**NMN amidohydrolase-like protein YfaY (yfaY) in Escherichia coli**

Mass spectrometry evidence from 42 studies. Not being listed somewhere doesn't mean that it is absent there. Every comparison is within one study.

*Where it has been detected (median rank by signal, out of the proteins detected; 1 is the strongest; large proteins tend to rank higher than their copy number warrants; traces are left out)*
• cultured cells (Escherichia coli with Escherichia virus T7) | rank 1100 of 2700 (1 study)
• cultured cells | rank 1000 of 2000 (34 studies, middle half 890 to 1200)
• biofilm | rank 1100 of 2100 (2 studies, 1100 to 1200)
• cultured cells (Escherichia coli with Eggerthella lenta) | rank 900 of 1300 (1 study)
• cultured cells (Escherichia coli with Escherichia phage hildybeyeler) | rank 1500 of 2400 (1 study)

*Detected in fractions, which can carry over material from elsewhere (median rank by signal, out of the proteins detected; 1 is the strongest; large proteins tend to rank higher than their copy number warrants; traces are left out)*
• cultured cells, soluble high molecular weight fraction | rank 450 of 1800 (1 study)

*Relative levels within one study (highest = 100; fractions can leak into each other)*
• fractions of cultured cells: membrane vesicles, gradient fraction 8 100, membrane vesicles 92, membrane vesicles, gradient fraction 11 84, membrane vesicles, gradient fraction 7 78, down to membrane vesicles, gradient fraction 3 46

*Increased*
• editing-deficient IleRS vs wild-type IleRS, both with clpB deletion and norvaline added [Escherichia coli K-12 cells]: 1.5x (n=4)
• norvaline added vs no addition, editing-deficient IleRS with clpB deletion [Escherichia coli K-12 cells]: 1.9x (n=4)
• norvaline added vs no addition, editing-deficient IleRS [Escherichia coli K-12 cells]: 2x (n=4)
• periplasmic hGH production (Hbp signal peptide) vs empty vector [Escherichia coli W3110 Δrha cells carrying a rhamnose-inducible expression vector, grown in LB]: quantified only in Hbp-hGH (n=3)
• hfq deletion vs wild type [Escherichia coli K-12 MG1655 cells grown in Gutnick minimal medium and nitrogen-starved for 24 h]: 1.7x (n=3)
• nitroxoline-resistant mutant M7 vs wild type [Escherichia coli ATCC 25922 grown to early stationary phase in Mueller-Hinton broth]: 1.7x (n=4)
• glucose plus casamino acids vs glucose only, strain LY177 [Escherichia coli cells grown in M9 minimal medium]: 6.5x (n=3)

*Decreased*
• relA spoT double mutant vs wild type [Escherichia coli MG1655 cultures grown to mid-log phase]: 1.9x (n=3)
• early stationary phase vs exponential phase [OOPS interphase (protein-RNA adducts) from UV-cross-linked Escherichia coli K-12 DH5α cells grown in M9LB medium]: 1.4x (n=3)